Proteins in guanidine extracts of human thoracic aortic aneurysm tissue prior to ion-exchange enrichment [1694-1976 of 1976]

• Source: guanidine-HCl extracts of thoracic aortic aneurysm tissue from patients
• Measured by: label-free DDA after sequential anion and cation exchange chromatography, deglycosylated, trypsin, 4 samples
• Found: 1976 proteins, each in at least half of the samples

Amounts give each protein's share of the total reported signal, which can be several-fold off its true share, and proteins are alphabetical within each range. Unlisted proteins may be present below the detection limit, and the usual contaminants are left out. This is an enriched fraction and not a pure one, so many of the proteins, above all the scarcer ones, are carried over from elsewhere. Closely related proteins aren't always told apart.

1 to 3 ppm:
Gene	Accession	Protein
ABCE1	P61221	ATP-binding cassette sub-family E member 1
ACTN2	P35609	Alpha-actinin-2
ADPRS	Q9NX46	ADP-ribosylhydrolase ARH3
ADSL	P30566	Adenylosuccinate lyase
AFDN	P55196	Afadin
AGK	Q53H12	Acylglycerol kinase, mitochondrial
AGO2/AGO3/AGO1/…	Q9UKV8	Protein argonaute-2
AIDA	Q96BJ3	Axin interactor, dorsalization-associated protein
AK4	P27144	Adenylate kinase 4, mitochondrial
ANGPTL2	Q9UKU9	Angiopoietin-related protein 2
AP1G1	O43747	AP-1 complex subunit gamma-1
APOC3	P02656	Apolipoprotein C-III
ARMC1	Q9NVT9	Armadillo repeat-containing protein 1
ASAP2	O43150	Arf-GAP with SH3 domain, ANK repeat and PH domain-containing protein 2
AZU1	P20160	Azurocidin
BCAP29	Q9UHQ4	B-cell receptor-associated protein 29
BROX	Q5VW32	BRO1 domain-containing protein BROX
C1QTNF7	Q9BXJ2	Complement C1q tumor necrosis factor-related protein 7
CAPRIN1	Q14444	Caprin-1
CCDC149	Q6ZUS6	Coiled-coil domain-containing protein 149
CELF2	O95319	CUGBP Elav-like family member 2
CFHR3	Q02985	Complement factor H-related protein 3
CHMP2B/CORO2A	Q9UQN3	Charged multivesicular body protein 2b
CHMP4B	Q9H444	Charged multivesicular body protein 4b
CHMP6	Q96FZ7	Charged multivesicular body protein 6
CISD2	Q8N5K1	CDGSH iron-sulfur domain-containing protein 2
COPB2	P35606	Coatomer subunit beta'
CPE	P16870	Carboxypeptidase E
CPN2	P22792	Carboxypeptidase N subunit 2
CRISPLD1	Q9H336	Cysteine-rich secretory protein LCCL domain-containing 1
CRTAC1	Q9NQ79	Cartilage acidic protein 1
CSE1L	P55060	Exportin-2
CTBP1	Q13363	C-terminal-binding protein 1
CTNND1	O60716	Catenin delta-1
CUL3	Q13618	Cullin-3
CYC1	P08574	Cytochrome c1, heme protein, mitochondrial
DAB2	P98082	Disabled homolog 2
DAPK3	O43293	Death-associated protein kinase 3
DCTN4	Q9UJW0	Dynactin subunit 4
DDX6	P26196	Probable ATP-dependent RNA helicase DDX6
DENR	O43583	Density-regulated protein
DHRS1	Q96LJ7	Dehydrogenase/reductase SDR family member 1
DMTN	Q08495	Dematin
DNAJC8	O75937	DnaJ homolog subfamily C member 8
DNM1L	O00429	Dynamin-1-like protein
DPP7	Q9UHL4	Dipeptidyl peptidase 2
DUT	P33316	Deoxyuridine 5'-triphosphate nucleotidohydrolase, mitochondrial
EEF1E1	O43324	Eukaryotic translation elongation factor 1 epsilon-1
EHBP1L1	Q8N3D4	EH domain-binding protein 1-like protein 1
EIF3E	P60228	Eukaryotic translation initiation factor 3 subunit E
EIF3F	O00303	Eukaryotic translation initiation factor 3 subunit F
EIF4B	P23588	Eukaryotic translation initiation factor 4B
ELOC	Q15369	Elongin-C
EMC2	Q15006	ER membrane protein complex subunit 2
EOGT	Q5NDL2	EGF domain-specific O-linked N-acetylglucosamine transferase
ERH	P84090	Enhancer of rudimentary homolog
ERLEC1	Q96DZ1	Endoplasmic reticulum lectin 1
FGF1	P05230	Fibroblast growth factor 1
FIS1	Q9Y3D6	Mitochondrial fission 1 protein
GAB1	Q13480	GRB2-associated-binding protein 1
GLRX3	O76003	Glutaredoxin-3
GMPR2	Q9P2T1	GMP reductase 2
GNS	P15586	N-acetylglucosamine-6-sulfatase
GPC6	Q9Y625	Glypican-6
GRN	P28799	Progranulin
HMGA1	P17096	High mobility group protein HMG-I/HMG-Y
HNRNPUL1	Q9BUJ2	Heterogeneous nuclear ribonucleoprotein U-like protein 1
HOOK3	Q86VS8	Protein Hook homolog 3
HPR	P00739	Haptoglobin-related protein
HSDL2	Q6YN16	Hydroxysteroid dehydrogenase-like protein 2
HSP90AB4P	Q58FF6	Putative heat shock protein HSP 90-beta 4
HUWE1	Q7Z6Z7	E3 ubiquitin-protein ligase HUWE1
IGHV2-70D	A0A0C4DH43	Immunoglobulin heavy variable 2-70D
IGHV4-28	A0A0C4DH34	Immunoglobulin heavy variable 4-28
IMPACT	Q9P2X3	Protein IMPACT
ITPA	Q9BY32	Inosine triphosphate pyrophosphatase
ITSN1	Q15811	Intersectin-1
IVD	P26440	Isovaleryl-CoA dehydrogenase, mitochondrial
LARS1	Q9P2J5	Leucine--tRNA ligase, cytoplasmic
LCN2	P80188	Neutrophil gelatinase-associated lipocalin
LRRC37A3/LRRC37A/LRRC37A2	O60309	Leucine-rich repeat-containing protein 37A3
LRRFIP2	Q9Y608	Leucine-rich repeat flightless-interacting protein 2
LUC7L2/LUC7L	Q9Y383	Putative RNA-binding protein Luc7-like 2
LXN	Q9BS40	Latexin
MACF1	Q9UPN3	Microtubule-actin cross-linking factor 1, isoforms 1/2/3/4/5
MAGED2	Q9UNF1	Melanoma-associated antigen D2
MGAT1	P26572	Alpha-1,3-mannosyl-glycoprotein 2-beta-N-acetylglucosaminyltransferase
MINPP1	Q9UNW1	Multiple inositol polyphosphate phosphatase 1
MMP23B	O75900	Matrix metalloproteinase-23
MTDH	Q86UE4	Protein LYRIC
MVB12A	Q96EY5	Multivesicular body subunit 12A
NCK1	P16333	SH2/SH3 adapter protein NCK1
NDUFS1	P28331	NADH-ubiquinone oxidoreductase 75 kDa subunit, mitochondrial
NDUFS4	O43181	NADH dehydrogenase [ubiquinone] iron-sulfur protein 4, mitochondrial
NDUFV1	P49821	NADH dehydrogenase [ubiquinone] flavoprotein 1, mitochondrial
NES	P48681	Nestin
NFIX/NFIA	Q14938	Nuclear factor 1 X-type
NFKB1	P19838	Nuclear factor NF-kappa-B p105 subunit
NMT1/NMT2	P30419	Glycylpeptide N-tetradecanoyltransferase 1
NPEPL1	Q8NDH3	Probable aminopeptidase NPEPL1
NT5DC1	Q5TFE4	5'-nucleotidase domain-containing protein 1
NUDT21	O43809	Cleavage and polyadenylation specificity factor subunit 5
NUP58	Q9BVL2	Nucleoporin p58/p45
O00370	O00370	LINE-1 retrotransposable element ORF2 protein
OAF	Q86UD1	Out at first protein homolog
OAT	P04181	Ornithine aminotransferase, mitochondrial
OCIAD1	Q9NX40	OCIA domain-containing protein 1
OSBPL9	Q96SU4	Oxysterol-binding protein-related protein 9
PABPC4	Q13310	Polyadenylate-binding protein 4
PAIP1	Q9H074	Polyadenylate-binding protein-interacting protein 1
PAPPA	Q13219	Pappalysin-1
PARP1	P09874	Poly [ADP-ribose] polymerase 1
PBXIP1	Q96AQ6	Pre-B-cell leukemia transcription factor-interacting protein 1
PHF5A	Q7RTV0	PHD finger-like domain-containing protein 5A
PI16	Q6UXB8	Peptidase inhibitor 16
PIK3R1	P27986	Phosphatidylinositol 3-kinase regulatory subunit alpha
PLEK	P08567	Pleckstrin
PLXNB2	O15031	Plexin-B2
PNPO	Q9NVS9	Pyridoxine-5'-phosphate oxidase
PPME1	Q9Y570	Protein phosphatase methylesterase 1
PPP1R11	O60927	E3 ubiquitin-protein ligase PPP1R11
PPP1R12C	Q9BZL4	Protein phosphatase 1 regulatory subunit 12C
PRKAA1	Q13131	5'-AMP-activated protein kinase catalytic subunit alpha-1
PRSS23	O95084	Serine protease 23
PRUNE2	Q8WUY3	Protein prune homolog 2
PSMB8	P28062	Proteasome subunit beta type-8
PSMD5	Q16401	26S proteasome non-ATPase regulatory subunit 5
PSMD6	Q15008	26S proteasome non-ATPase regulatory subunit 6
PSPC1	Q8WXF1	Paraspeckle component 1
RAB1A	P62820	Ras-related protein Rab-1A
RAB31/RAB22A	Q13636	Ras-related protein Rab-31
RANBP3	Q9H6Z4	Ran-binding protein 3
RARS1	P54136	Arginine--tRNA ligase, cytoplasmic
RBBP7/RBBP4	Q16576	Histone-binding protein RBBP7
RIC8A	Q9NPQ8	Chaperone Ric-8A
RNASE6	Q93091	Ribonuclease K6
RPL19	P84098	Large ribosomal subunit protein eL19
RPL4	P36578	Large ribosomal subunit protein uL4
RPS6	P62753	Small ribosomal subunit protein eS6
RTN1	Q16799	Reticulon-1
S100A13	Q99584	Protein S100-A13
S100A16	Q96FQ6	Protein S100-A16
SAP18	O00422	Histone deacetylase complex subunit SAP18
SCFD1	Q8WVM8	Sec1 family domain-containing protein 1
SERPINA10	Q9UK55	Protein Z-dependent protease inhibitor
SERPINA7	P05543	Thyroxine-binding globulin
SF3B2	Q13435	Splicing factor 3B subunit 2
SF3B6	Q9Y3B4	Splicing factor 3B subunit 6
SMAD2/SMAD3	Q15796	Mothers against decapentaplegic homolog 2
SMAP1	Q8IYB5	Stromal membrane-associated protein 1
SNRPA1	P09661	U2 small nuclear ribonucleoprotein A'
SNTB1	Q13884	Beta-1-syntrophin
SNX4	O95219	Sorting nexin-4
SPAG9	O60271	C-Jun-amino-terminal kinase-interacting protein 4
SRP54	P61011	Signal recognition particle subunit SRP54
SRP72	O76094	Signal recognition particle subunit SRP72
SRSF10/SRSF12	O75494	Serine/arginine-rich splicing factor 10
STAM2	O75886	Signal transducing adapter molecule 2
STAT6	P42226	Signal transducer and activator of transcription 6
STX7	O15400	Syntaxin-7
STXBP3	O00186	Syntaxin-binding protein 3
SUCLA2	Q9P2R7	Succinate--CoA ligase [ADP-forming] subunit beta, mitochondrial
SULF1	Q8IWU6	Extracellular sulfatase Sulf-1
TBL1XR1/TBL1X/TBL1Y	Q9BZK7	F-box-like/WD repeat-containing protein TBL1XR1
TCERG1	O14776	Transcription elongation regulator 1
TFAM	Q00059	Transcription factor A, mitochondrial
TMA7/TMA7B	Q9Y2S6	Translation machinery-associated protein 7
TMED2	Q15363	Transmembrane emp24 domain-containing protein 2
TNFSF13	O75888	Tumor necrosis factor ligand superfamily member 13
TOM1	O60784	Target of Myb1 membrane trafficking protein
TRIM47	Q96LD4	E3 ubiquitin-protein ligase TRIM47
TRIP10	Q15642	Cdc42-interacting protein 4
TSNAX	Q99598	Translin-associated protein X
UBA3	Q8TBC4	NEDD8-activating enzyme E1 catalytic subunit
UBE2Z	Q9H832	Ubiquitin-conjugating enzyme E2 Z
UCHL3	P15374	Ubiquitin carboxyl-terminal hydrolase isozyme L3
UFC1	Q9Y3C8	Ubiquitin-fold modifier-conjugating enzyme 1
UFL1	O94874	E3 UFM1-protein ligase 1
VARS1	P26640	Valine--tRNA ligase
VASN	Q6EMK4	Vasorin
WASHC2C/WASHC2A	Q9Y4E1	WASH complex subunit 2C
WIPF1	O43516	WAS/WASL-interacting protein family member 1
XPNPEP1	Q9NQW7	Xaa-Pro aminopeptidase 1
YTHDF3	Q7Z739	YTH domain-containing family protein 3

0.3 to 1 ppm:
Symbol	Protein id	Description
ADAMTSL4	Q6UY14	ADAMTS-like protein 4
ADI1	Q9BV57	Acireductone dioxygenase
ANO6	Q4KMQ2	Anoctamin-6
ANOS1	P23352	Anosmin-1
ARG1	P05089	Arginase-1
ARHGAP10	A1A4S6	Rho GTPase-activating protein 10
ATPAF1	Q5TC12	ATP synthase mitochondrial F1 complex assembly factor 1
B3GLCT	Q6Y288	Beta-1,3-glucosyltransferase
CARTPT	Q16568	Cocaine- and amphetamine-regulated transcript protein
CASK	O14936	Peripheral plasma membrane protein CASK
CCDC50	Q8IVM0	Coiled-coil domain-containing protein 50
CCN1	O00622	CCN family member 1
CD46	P15529	Membrane cofactor protein
CDIPT	O14735	CDP-diacylglycerol--inositol 3-phosphatidyltransferase
CDKN2AIP	Q9NXV6	CDKN2A-interacting protein
CISD1	Q9NZ45	CDGSH iron-sulfur domain-containing protein 1
COG1	Q8WTW3	Conserved oligomeric Golgi complex subunit 1
COL3A1	P02461	Collagen alpha-1(III) chain
COL5A2	P05997	Collagen alpha-2(V) chain
COPS8	Q99627	COP9 signalosome complex subunit 8
CORO1A	P31146	Coronin-1A
CPSF6	Q16630	Cleavage and polyadenylation specificity factor subunit 6
CRIM1	Q9NZV1	Cysteine-rich motor neuron 1 protein
CSNK1A1/CSNK1A1L	P48729	Casein kinase I isoform alpha
DKK2	Q9UBU2	Dickkopf-related protein 2
DLG3	Q92796	Disks large homolog 3
DRG1	Q9Y295	Developmentally-regulated GTP-binding protein 1
EGFR	P00533	Epidermal growth factor receptor
EGLN1	Q9GZT9	Egl nine homolog 1
EIF2B1	Q14232	Translation initiation factor eIF2B subunit alpha
EIF3A	Q14152	Eukaryotic translation initiation factor 3 subunit A
EPN2	O95208	Epsin-2
FAM3C	Q92520	Protein FAM3C
GAA	P10253	Lysosomal alpha-glucosidase
GIT2	Q14161	ARF GTPase-activating protein GIT2
GOLGA2	Q08379	Golgin subfamily A member 2
GPD1	P21695	Glycerol-3-phosphate dehydrogenase [NAD(+)], cytoplasmic
GRIPAP1	Q4V328	GRIP1-associated protein 1
GTF2I	P78347	General transcription factor II-I
HSD17B11	Q8NBQ5	Estradiol 17-beta-dehydrogenase 11
HSPH1	Q92598	Heat shock protein 105 kDa
KANK1	Q14678	KN motif and ankyrin repeat domain-containing protein 1
KANSL1L	A0AUZ9	KAT8 regulatory NSL complex subunit 1-like protein
KMT2C	Q8NEZ4	Histone-lysine N-methyltransferase 2C
KPNA1/KPNA6/KPNA5	P52294	Importin subunit alpha-5
L3HYPDH	Q96EM0	Trans-3-hydroxy-L-proline dehydratase
LETM1	O95202	Mitochondrial proton/calcium exchanger protein
LSP1	P33241	Lymphocyte-specific protein 1
MAN1A1	P33908	Mannosyl-oligosaccharide 1,2-alpha-mannosidase IA
MAP1A	P78559	Microtubule-associated protein 1A
MAP3K20	Q9NYL2	Mitogen-activated protein kinase kinase kinase 20
METAP1	P53582	Methionine aminopeptidase 1
METAP2	P50579	Methionine aminopeptidase 2
MMRN2	Q9H8L6	Multimerin-2
MSI2	Q96DH6	RNA-binding protein Musashi homolog 2
MX1	P20591	Interferon-induced GTP-binding protein Mx1
NQO1	P15559	NAD(P)H dehydrogenase [quinone] 1
NTN1	O95631	Netrin-1
PABPN1	Q86U42	Polyadenylate-binding protein 2
PEBP4	Q96S96	Phosphatidylethanolamine-binding protein 4
PLAT	P00750	Tissue-type plasminogen activator
PLEKHF2	Q9H8W4	Pleckstrin homology domain-containing family F member 2
PPP2R5A	Q15172	Serine/threonine-protein phosphatase 2A 56 kDa regulatory subunit alpha isoform
PRG4	Q92954	Proteoglycan 4
RABGAP1	Q9Y3P9	Rab GTPase-activating protein 1
RCN3	Q96D15	Reticulocalbin-3
RPL13A	P40429	Large ribosomal subunit protein uL13
RTCA	O00442	RNA 3'-terminal phosphate cyclase
SCRIB	Q14160	Protein scribble homolog
SCUBE1	Q8IWY4	Signal peptide, CUB and EGF-like domain-containing protein 1
SEMA3B	Q13214	Semaphorin-3B
SEPTIN4	O43236	Septin-4
SFRP2	Q96HF1	Secreted frizzled-related protein 2
SMOC1	Q9H4F8	SPARC-related modular calcium-binding protein 1
SRRM1	Q8IYB3	Serine/arginine repetitive matrix protein 1
SRRT	Q9BXP5	Serrate RNA effector molecule homolog
STAU1	O95793	Double-stranded RNA-binding protein Staufen homolog 1
TACO1	Q9BSH4	Translational activator of cytochrome c oxidase 1
TBCEL	Q5QJ74	Tubulin-specific chaperone cofactor E-like protein
THBD	P07204	Thrombomodulin
TIAL1/TIA1	Q01085	Nucleolysin TIAR
TMX4	Q9H1E5	Thioredoxin-related transmembrane protein 4
TSG101	Q99816	Tumor susceptibility gene 101 protein
TTLL12	Q14166	Tubulin--tyrosine ligase-like protein 12
TXLNA	P40222	Alpha-taxilin
UPF3B	Q9BZI7	Regulator of nonsense transcripts 3B
VPS45	Q9NRW7	Vacuolar protein sorting-associated protein 45
ZG16	O60844	Zymogen granule membrane protein 16
ZGRF1	Q86YA3	5'-3' DNA helicase ZGRF1

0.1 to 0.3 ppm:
Gene	Accession	Description
CCDC47	Q96A33	PAT complex subunit CCDC47
CILP	O75339	Cartilage intermediate layer protein 1
ERI3	O43414	ERI1 exoribonuclease 3
JPH2	Q9BR39	Junctophilin-2
NAA10	P41227	N-alpha-acetyltransferase 10
NAA50	Q9GZZ1	N-alpha-acetyltransferase 50
POGLUT1	Q8NBL1	Protein O-glucosyltransferase 1
RBM14	Q96PK6	RNA-binding protein 14
RTF2	Q9BY42	Replication termination factor 2
TPPP3	Q9BW30	Tubulin polymerization-promoting protein family member 3